**Grb2 – Growth factor receptor-bound protein 2 in Cricetulus griseus**

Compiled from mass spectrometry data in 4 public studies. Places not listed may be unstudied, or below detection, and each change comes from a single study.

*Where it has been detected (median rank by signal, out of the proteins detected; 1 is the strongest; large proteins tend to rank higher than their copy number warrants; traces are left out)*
- CHO-K1GS cells [no. 1600 of 4700 (1 study)]
- CHO-K1 cells [no. 1800 of 4400 (3 studies, 820 to 2000)]
- V79 cells [no. 1400 of 2200 (1 study)]